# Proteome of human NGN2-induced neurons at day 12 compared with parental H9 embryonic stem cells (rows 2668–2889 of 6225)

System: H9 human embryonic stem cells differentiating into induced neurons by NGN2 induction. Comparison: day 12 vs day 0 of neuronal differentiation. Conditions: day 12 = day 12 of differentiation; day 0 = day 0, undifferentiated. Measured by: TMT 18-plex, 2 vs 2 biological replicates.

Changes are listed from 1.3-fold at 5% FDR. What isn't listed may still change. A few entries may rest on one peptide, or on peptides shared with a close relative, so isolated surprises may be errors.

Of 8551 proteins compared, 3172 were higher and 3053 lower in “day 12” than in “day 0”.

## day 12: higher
Symbol,Accession,Protein,Fold change,Same direction in
GPATCH11,Q8N954,G patch domain-containing protein 11,2.5-fold,2/2
CAMK2B,Q13554,Calcium/calmodulin-dependent protein kinase type II subunit beta,2.5-fold,2/2
SH3PXD2A,Q5TCZ1,SH3 and PX domain-containing protein 2A,2.5-fold,2/2
ZNRF2,Q8NHG8,E3 ubiquitin-protein ligase ZNRF2,2.5-fold,2/2
EFNB1,P98172,Ephrin-B1,2.5-fold,2/2
RALGAPB,Q86X10,Ral GTPase-activating protein subunit beta,2.5-fold,2/2
ATP6V1H,Q9UI12,V-type proton ATPase subunit H,2.4-fold,2/2
KLHL29,Q96CT2,Kelch-like protein 29,2.4-fold,2/2
IFI27L2,Q9H2X8,Interferon alpha-inducible protein 27-like protein 2,2.4-fold,2/2
BAIAP2,I3L4C2,"Isoform of Q9UQB8, Brain-specific angiogenesis inhibitor 1-associated protein 2",2.4-fold,2/2
HPS1,Q92902,BLOC-3 complex member HPS1,2.4-fold,2/2
MCFD2,Q8NI22,Multiple coagulation factor deficiency protein 2,2.4-fold,2/2
PTPN1,P18031,Tyrosine-protein phosphatase non-receptor type 1,2.4-fold,2/2
RYR2,Q92736,Ryanodine receptor 2,2.4-fold,2/2
FARP2,O94887,"FERM, ARHGEF and pleckstrin domain-containing protein 2",2.4-fold,2/2
GPHN,Q9NQX3,Gephyrin,2.4-fold,2/2
CEP170,Q5SW79,Centrosomal protein of 170 kDa,2.4-fold,2/2
ECI1,P42126,"Enoyl-CoA delta isomerase 1, mitochondrial",2.4-fold,2/2
FPGT,O14772,Fucose-1-phosphate guanylyltransferase,2.4-fold,2/2
MPC2,O95563,Mitochondrial pyruvate carrier 2,2.4-fold,2/2
NDUFB7,P17568,NADH dehydrogenase [ubiquinone] 1 beta subcomplex subunit 7,2.4-fold,2/2
THNSL1,Q8IYQ7,Threonine synthase-like 1,2.4-fold,2/2
ANP32A,P39687,Acidic leucine-rich nuclear phosphoprotein 32 family member A,2.4-fold,2/2
CCDC90B,Q9GZT6,"Coiled-coil domain-containing protein 90B, mitochondrial",2.4-fold,2/2
PLEKHM2,Q8IWE5,Pleckstrin homology domain-containing family M member 2,2.4-fold,2/2
RAPH1,Q70E73,Ras-associated and pleckstrin homology domains-containing protein 1,2.4-fold,2/2
IGDCC3,Q8IVU1,Immunoglobulin superfamily DCC subclass member 3,2.4-fold,2/2
TWF1,Q12792,Twinfilin-1,2.4-fold,2/2
PCDHGC3,Q9UN70,Protocadherin gamma-C3,2.4-fold,2/2
PRTFDC1,Q9NRG1,Phosphoribosyltransferase domain-containing protein 1,2.4-fold,2/2
SH3BGRL,O75368,Adapter SH3BGRL,2.4-fold,2/2
RMDN2,Q96LZ7,Regulator of microtubule dynamics protein 2,2.4-fold,2/2
ZNF658,Q5TYW1,Zinc finger protein 658,2.4-fold,2/2
C9orf40,Q8IXQ3,Uncharacterized protein C9orf40,2.4-fold,2/2
SVBP,Q8N300,Small vasohibin-binding protein,2.4-fold,2/2
CLYBL,Q8N0X4,"Citramalyl-CoA lyase, mitochondrial",2.4-fold,2/2
TIGD2,Q4W5G0,Tigger transposable element-derived protein 2,2.4-fold,2/2
FAM177A1,Q8N128,Protein FAM177A1,2.4-fold,2/2
LRCH4,O75427,Leucine-rich repeat and calponin homology domain-containing protein 4,2.4-fold,2/2
RANBP17,Q9H2T7,Ran-binding protein 17,2.4-fold,2/2
TIGAR,Q9NQ88,"Fructose-2,6-bisphosphatase TIGAR",2.4-fold,2/2
JUN,P05412,Transcription factor Jun,2.4-fold,2/2
SLC25A40,Q8TBP6,Mitochondrial glutathione transporter SLC25A40,2.4-fold,2/2
MAPK8,P45983,Mitogen-activated protein kinase 8,2.4-fold,2/2
ADCY6,O43306,Adenylate cyclase type 6,2.4-fold,2/2
KLHDC10,Q6PID8,Kelch domain-containing protein 10,2.4-fold,2/2
ARMCX3,Q9UH62,Armadillo repeat-containing X-linked protein 3,2.4-fold,2/2
TMEM97,Q5BJF2,Sigma intracellular receptor 2,2.4-fold,2/2
KLF13,Q9Y2Y9,Krueppel-like factor 13,2.4-fold,2/2
SUGCT,Q9HAC7,Succinyl-CoA:glutarate CoA-transferase,2.4-fold,2/2
SGCB,Q16585,Beta-sarcoglycan,2.4-fold,2/2
PRIMPOL,Q96LW4,DNA-directed primase/polymerase protein,2.4-fold,2/2
HDGFL3,Q9Y3E1,Hepatoma-derived growth factor-related protein 3,2.4-fold,2/2
AKR7A2,O43488,Aflatoxin B1 aldehyde reductase member 2,2.4-fold,2/2
CNTROB,Q8N137,Centrobin,2.4-fold,2/2
DYNC1LI2,O43237,Cytoplasmic dynein 1 light intermediate chain 2,2.4-fold,2/2
ZNF445,P59923,Zinc finger protein 445,2.4-fold,2/2
PMVK,Q15126,Phosphomevalonate kinase,2.4-fold,2/2
LANCL2,Q9NS86,LanC-like protein 2,2.4-fold,2/2
CAST,P20810,Calpastatin,2.4-fold,2/2
C6orf136,Q5SQH8,Uncharacterized protein C6orf136,2.4-fold,2/2
VIM,P08670,Vimentin,2.4-fold,2/2
TTC8,Q8TAM2,Tetratricopeptide repeat protein 8,2.4-fold,2/2
PAK5,Q9P286,Serine/threonine-protein kinase PAK 5,2.4-fold,2/2
MAP2K4,P45985,Dual specificity mitogen-activated protein kinase kinase 4,2.4-fold,2/2
ADK,P55263,Adenosine kinase,2.4-fold,2/2
DENND3,A2RUS2,DENN domain-containing protein 3,2.4-fold,2/2
PEX5,P50542,Peroxisomal targeting signal 1 receptor,2.4-fold,2/2
NRIP1,P48552,Nuclear receptor-interacting protein 1,2.4-fold,2/2
LYRM1,O43325,LYR motif-containing protein 1,2.4-fold,2/2
CDK16,Q00536,Cyclin-dependent kinase 16,2.4-fold,2/2
ALDH2,P05091,"Aldehyde dehydrogenase, mitochondrial",2.4-fold,2/2
CKAP4,Q07065,Cytoskeleton-associated protein 4,2.4-fold,2/2
LZIC,Q8WZA0,Protein LZIC,2.4-fold,2/2
LRP3,O75074,Low-density lipoprotein receptor-related protein 3,2.4-fold,2/2
PAN2,Q504Q3,PAN2-PAN3 deadenylation complex catalytic subunit PAN2,2.4-fold,2/2
ADCK1,Q86TW2,AarF domain-containing protein kinase 1,2.4-fold,2/2
FRMD4A,Q9P2Q2,FERM domain-containing protein 4A,2.4-fold,2/2
CUL9,Q8IWT3,Cullin-9,2.4-fold,2/2
ADAP1,O75689,Arf-GAP with dual PH domain-containing protein 1,2.4-fold,2/2
CSAD,Q9Y600,Cysteine sulfinic acid decarboxylase,2.4-fold,2/2
TMEM120A,Q9BXJ8,Transmembrane protein 120A,2.3-fold,2/2
RPTOR,Q8N122,Regulatory-associated protein of mTOR,2.3-fold,2/2
EFNB3,Q15768,Ephrin-B3,2.3-fold,2/2
GDPGP1,Q6ZNW5,GDP-D-glucose phosphorylase 1,2.3-fold,2/2
HTRA2,O43464,"Serine protease HTRA2, mitochondrial",2.3-fold,2/2
GLI3,P10071,Transcriptional activator GLI3,2.3-fold,2/2
RAB32,Q13637,Ras-related protein Rab-32,2.3-fold,2/2
ERH,P84090,Enhancer of rudimentary homolog,2.3-fold,2/2
APPBP2,Q92624,Amyloid protein-binding protein 2,2.3-fold,2/2
PPP1CB,P62140,Serine/threonine-protein phosphatase PP1-beta catalytic subunit,2.3-fold,2/2
ATPAF2,Q8N5M1,ATP synthase mitochondrial F1 complex assembly factor 2,2.3-fold,2/2
UBTD2,Q8WUN7,Ubiquitin domain-containing protein 2,2.3-fold,2/2
CRBN,Q96SW2,Protein cereblon,2.3-fold,2/2
CDC42BPB,Q9Y5S2,Serine/threonine-protein kinase MRCK beta,2.3-fold,2/2
NR2F6,P10588,Nuclear receptor subfamily 2 group F member 6,2.3-fold,2/2
SMARCA2,P51531,SWI/SNF-related matrix-associated actin-dependent regulator of chromatin subfamily A member 2,2.3-fold,2/2
UBA1,P22314,Ubiquitin-like modifier-activating enzyme 1,2.3-fold,2/2
DGKH,Q86XP1,Diacylglycerol kinase eta,2.3-fold,2/2
NPC2,P61916,NPC intracellular cholesterol transporter 2,2.3-fold,2/2
TIPRL,O75663,TIP41-like protein,2.3-fold,2/2
MGST3,O14880,"Glutathione S-transferase 3, mitochondrial",2.3-fold,2/2
LPIN3,Q9BQK8,Phosphatidate phosphatase LPIN3,2.3-fold,2/2
MTHFSD,Q2M296,Methenyltetrahydrofolate synthase domain-containing protein,2.3-fold,2/2
XYLB,O75191,Xylulose kinase,2.3-fold,2/2
MPLKIP,Q8TAP9,M-phase-specific PLK1-interacting protein,2.3-fold,2/2
HCFC2,Q9Y5Z7,Host cell factor 2,2.3-fold,2/2
SSH2,Q76I76,Protein phosphatase Slingshot homolog 2,2.3-fold,2/2
CEP41,Q9BYV8,Centrosomal protein of 41 kDa,2.3-fold,2/2
ANO6,Q4KMQ2,Anoctamin-6,2.3-fold,2/2
FAT3,Q8TDW7,Protocadherin Fat 3,2.3-fold,2/2

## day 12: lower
Symbol,Accession,Name,Fold change,Same direction in
DIPK2A,Q8NDZ4,Divergent protein kinase domain 2A,2.3-fold,2/2
RPL7L1,Q6DKI1,Ribosomal protein uL30-like,2.3-fold,2/2
PPFIBP2,Q8ND30,Liprin-beta-2,2.3-fold,2/2
BEX3,Q00994,Protein BEX3,2.3-fold,2/2
NDUFAF2,Q8N183,NADH dehydrogenase [ubiquinone] 1 alpha subcomplex assembly factor 2,2.3-fold,2/2
CCDC152,Q4G0S7,Coiled-coil domain-containing protein 152,2.3-fold,2/2
NCAPG,Q9BPX3,Condensin complex subunit 3,2.3-fold,2/2
MCMBP,Q9BTE3,Mini-chromosome maintenance complex-binding protein,2.3-fold,2/2
ZNF644,Q9H582,Zinc finger protein 644,2.3-fold,2/2
CTDSPL,O15194,CTD small phosphatase-like protein,2.3-fold,2/2
MAZ,P56270,Myc-associated zinc finger protein,2.3-fold,2/2
NPM3,O75607,Nucleoplasmin-3,2.3-fold,2/2
CBX3,Q13185,Chromobox protein homolog 3,2.3-fold,2/2
COL1A2,P08123,Collagen alpha-2(I) chain,2.3-fold,2/2
KCTD3,Q9Y597,BTB/POZ domain-containing protein KCTD3,2.3-fold,2/2
RTTN,Q86VV8,Rotatin,2.3-fold,2/2
SLTM,Q9NWH9,SAFB-like transcription modulator,2.3-fold,2/2
CEP192,Q8TEP8,Centrosomal protein of 192 kDa,2.2-fold,2/2
DENND4C,Q5VZ89,DENN domain-containing protein 4C,2.2-fold,2/2
ZDHHC9,Q9Y397,Palmitoyltransferase ZDHHC9,2.2-fold,2/2
SLC20A1,Q8WUM9,Sodium-dependent phosphate transporter 1,2.2-fold,2/2
SWAP70,Q9UH65,Switch-associated protein 70,2.2-fold,2/2
TTC7A,Q9ULT0,Tetratricopeptide repeat protein 7A,2.2-fold,2/2
WWP2,O00308,NEDD4-like E3 ubiquitin-protein ligase WWP2,2.2-fold,2/2
GUF1,Q8N442,"Translation factor GUF1, mitochondrial",2.2-fold,2/2
TMA16,Q96EY4,Translation machinery-associated protein 16,2.2-fold,2/2
VAT1L,Q9HCJ6,Synaptic vesicle membrane protein VAT-1 homolog-like,2.2-fold,2/2
NCBP2AS2,Q69YL0,Protein NCBP2AS2,2.2-fold,2/2
MRPS23,Q9Y3D9,Small ribosomal subunit protein mS23,2.2-fold,2/2
ADGRB1,O14514,Adhesion G protein-coupled receptor B1,2.2-fold,2/2
CLSTN1,O94985,Calsyntenin-1,2.2-fold,2/2
MORF4L2,Q15014,Mortality factor 4-like protein 2,2.2-fold,2/2
MCM5,P33992,DNA replication licensing factor MCM5,2.2-fold,2/2
RPS13,P62277,Small ribosomal subunit protein uS15,2.2-fold,2/2
ECD,O95905,Protein ecdysoneless homolog,2.2-fold,2/2
CEP135,Q66GS9,Centrosomal protein of 135 kDa,2.2-fold,2/2
BOK,Q9UMX3,Bcl-2-related ovarian killer protein,2.2-fold,2/2
HSPD1,P10809,"60 kDa heat shock protein, mitochondrial",2.2-fold,2/2
MNAT1,P51948,CDK-activating kinase assembly factor MAT1,2.2-fold,2/2
PAICS,P22234,Bifunctional phosphoribosylaminoimidazole carboxylase/phosphoribosylaminoimidazole succinocarboxamide synthetase,2.2-fold,2/2
RAB3IL1,Q8TBN0,Guanine nucleotide exchange factor for Rab-3A,2.2-fold,2/2
LRPPRC,P42704,"Leucine-rich PPR motif-containing protein, mitochondrial",2.2-fold,2/2
ALG13,Q9NP73,UDP-N-acetylglucosamine transferase subunit ALG13,2.2-fold,2/2
ABHD17B,Q5VST6,Alpha/beta hydrolase domain-containing protein 17B,2.2-fold,2/2
MAP7D3,Q8IWC1,MAP7 domain-containing protein 3,2.2-fold,2/2
KANK2,Q63ZY3,KN motif and ankyrin repeat domain-containing protein 2,2.2-fold,2/2
USP25,Q9UHP3,Ubiquitin carboxyl-terminal hydrolase 25,2.2-fold,2/2
ANKZF1,Q9H8Y5,tRNA endonuclease ANKZF1,2.2-fold,2/2
EEF2,P13639,Elongation factor 2,2.2-fold,2/2
SLC35A2,P78381,UDP-galactose translocator,2.2-fold,2/2
LRR1,Q96L50,Leucine-rich repeat protein 1,2.2-fold,2/2
GYG2,O15488,Glycogenin-2,2.2-fold,2/2
S100PBP,Q96BU1,S100P-binding protein,2.2-fold,2/2
BRPF3,Q9ULD4,Bromodomain and PHD finger-containing protein 3,2.2-fold,2/2
CEP57,Q86XR8,Centrosomal protein of 57 kDa,2.2-fold,2/2
DRG1,Q9Y295,Developmentally-regulated GTP-binding protein 1,2.2-fold,2/2
RNF10,Q8N5U6,E3 ubiquitin-protein ligase RNF10,2.2-fold,2/2
NUP37,Q8NFH4,Nucleoporin Nup37,2.2-fold,2/2
FBXO30,Q8TB52,F-box only protein 30,2.2-fold,2/2
CYTH2,Q99418,Cytohesin-2,2.2-fold,2/2
ENDOG,Q14249,"Endonuclease G, mitochondrial",2.2-fold,2/2
PIK3C2A,O00443,Phosphatidylinositol 4-phosphate 3-kinase C2 domain-containing subunit alpha,2.2-fold,2/2
GTPBP10,A4D1E9,GTP-binding protein 10,2.2-fold,2/2
MAP2K1,Q02750,Dual specificity mitogen-activated protein kinase kinase 1,2.2-fold,2/2
ZNF100,Q8IYN0,Zinc finger protein 100,2.2-fold,2/2
TAF1B,Q53T94,TATA box-binding protein-associated factor RNA polymerase I subunit B,2.2-fold,2/2
ECHDC3,Q96DC8,"Enoyl-CoA hydratase domain-containing protein 3, mitochondrial",2.2-fold,2/2
CLIC6,Q96NY7,Chloride intracellular channel protein 6,2.2-fold,2/2
DCAF4,Q8WV16,DDB1- and CUL4-associated factor 4,2.2-fold,2/2
NFATC2IP,Q8NCF5,NFATC2-interacting protein,2.2-fold,2/2
ELP5,Q8TE02,Elongator complex protein 5,2.2-fold,2/2
HNRNPF,P52597,Heterogeneous nuclear ribonucleoprotein F,2.2-fold,2/2
RPLP0,P05388,Large ribosomal subunit protein uL10,2.2-fold,2/2
HSPA14,Q0VDF9,Heat shock 70 kDa protein 14,2.2-fold,2/2
RPL13,P26373,Large ribosomal subunit protein eL13,2.2-fold,2/2
SDHAF3,Q9NRP4,"Succinate dehydrogenase assembly factor 3, mitochondrial",2.2-fold,2/2
MED11,Q9P086,Mediator of RNA polymerase II transcription subunit 11,2.2-fold,2/2
CEP131,Q9UPN4,Centrosomal protein of 131 kDa,2.2-fold,2/2
MRPL52,Q86TS9,Large ribosomal subunit protein mL52,2.2-fold,2/2
CCNH,P51946,Cyclin-H,2.2-fold,2/2
RPL15,P61313,Large ribosomal subunit protein eL15,2.2-fold,2/2
REV1,Q9UBZ9,DNA repair protein REV1,2.2-fold,2/2
ALG1,Q9BT22,Chitobiosyldiphosphodolichol beta-mannosyltransferase,2.2-fold,2/2
NAA25,Q14CX7,"N-alpha-acetyltransferase 25, NatB auxiliary subunit",2.2-fold,2/2
TAS2R42,Q7RTR8,Taste receptor type 2 member 42,2.2-fold,2/2
RPF1,Q9H9Y2,Ribosome production factor 1,2.2-fold,2/2
ORC4,O43929,Origin recognition complex subunit 4,2.2-fold,2/2
TASOR2,Q5VWN6,Protein TASOR 2,2.2-fold,2/2
MAP3K5,Q99683,Mitogen-activated protein kinase kinase kinase 5,2.2-fold,2/2
GALNT12,Q8IXK2,Polypeptide N-acetylgalactosaminyltransferase 12,2.2-fold,2/2
UGCG,Q16739,Ceramide glucosyltransferase,2.2-fold,2/2
NACA,E9PAV3,"Nascent polypeptide-associated complex subunit alpha, muscle-specific form",2.2-fold,2/2
ENTR1,Q96C92,Endosome-associated-trafficking regulator 1,2.2-fold,2/2
ETS1,P14921,Protein C-ets-1,2.2-fold,2/2
LNX2,Q8N448,Ligand of Numb protein X 2,2.2-fold,2/2
ADD3,Q9UEY8,Gamma-adducin,2.2-fold,2/2
PSME3,P61289,Proteasome activator complex subunit 3,2.2-fold,2/2
POLD2,P49005,DNA polymerase delta subunit 2,2.2-fold,2/2
PRIM2,P49643,DNA primase large subunit,2.2-fold,2/2
TULP3,O75386,Tubby-related protein 3,2.2-fold,2/2
AGGF1,Q8N302,Angiogenic factor with G patch and FHA domains 1,2.2-fold,2/2
SLC7A1,P30825,High affinity cationic amino acid transporter 1,2.2-fold,2/2
PITPNC1,Q9UKF7,Cytoplasmic phosphatidylinositol transfer protein 1,2.2-fold,2/2
ATR,Q13535,Serine/threonine-protein kinase ATR,2.2-fold,2/2
GK5,Q6ZS86,Glycerol kinase 5,2.2-fold,2/2
DNAJC15,Q9Y5T4,DnaJ homolog subfamily C member 15,2.2-fold,2/2
FIGNL1,Q6PIW4,Fidgetin-like protein 1,2.2-fold,2/2
BIRC6,Q9NR09,Dual E2 ubiquitin-conjugating enzyme/E3 ubiquitin-protein ligase BIRC6,2.2-fold,2/2
ZMYND8,Q9ULU4,MYND-type zinc finger-containing chromatin reader ZMYND8,2.2-fold,2/2
DUT,P33316,"Deoxyuridine 5'-triphosphate nucleotidohydrolase, mitochondrial",2.2-fold,2/2
MNS1,Q8NEH6,Meiosis-specific nuclear structural protein 1,2.2-fold,2/2